# Bacillus subtilis fabZ – 3-hydroxyacyl-[acyl-carrier-protein] dehydratase FabZ

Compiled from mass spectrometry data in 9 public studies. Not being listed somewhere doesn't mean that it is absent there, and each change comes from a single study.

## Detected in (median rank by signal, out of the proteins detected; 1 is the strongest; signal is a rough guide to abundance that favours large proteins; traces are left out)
  cultured cells | no. 620 of 1700 (5 studies, 470 to 1000)
  pellicle biofilm | no. 750 of 2500 (1 study)
  spores | no. 940 of 1500 (2 studies, 860 to 1000)

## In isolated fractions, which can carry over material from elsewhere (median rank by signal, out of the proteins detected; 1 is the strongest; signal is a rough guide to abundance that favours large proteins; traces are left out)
  cultured cells, cytosol | no. 310 of 1100 (1 study)

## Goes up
  Bacillus subtilis PY79 cells with clean deletion of rsbRA-rsbS and all other stressosome components vs Bacillus subtilis PY79 wild-type cells; stressosome component deletion vs wild type, untreated: 1.6× (n=3)
  Bacillus subtilis PY79 cells with stop codons in rsbRA and rsbS and deletion of other stressosome components vs Bacillus subtilis PY79 wild-type cells; rsbRA and rsbS stop codons with other stressosome component deletions vs wild type, untreated: 1.9× (n=3)

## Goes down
  Bacillus subtilis PY79 cells with clean deletion of rsbRA-rsbS and all other stressosome components; 3% ethanol (60 min) vs untreated, in stressosome deletion strain: 2.4× (n=3)
  Bacillus subtilis PY79 cells with stop codons in rsbRA and rsbS and deletion of other stressosome components; 3% ethanol (60 min) vs untreated, in rsbRA/rsbS stop-codon strain: 2.7× (n=3)